== UBFD1 – Ubiquitin family domain containing 1, Macaca fascicularis ==

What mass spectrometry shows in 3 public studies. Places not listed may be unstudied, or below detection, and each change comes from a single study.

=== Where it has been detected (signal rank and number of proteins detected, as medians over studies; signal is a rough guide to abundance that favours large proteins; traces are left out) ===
spinal cord [no. 2000 of 5200 (1 study)]
cerebral cortex [no. 3000 of 5300 (1 study)]
liver [no. 2800 of 4300 (1 study)]

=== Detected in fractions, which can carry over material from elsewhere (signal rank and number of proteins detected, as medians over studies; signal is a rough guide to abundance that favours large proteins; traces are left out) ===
cerebral cortex, synaptosomes [no. 1600 of 7900 (1 study)]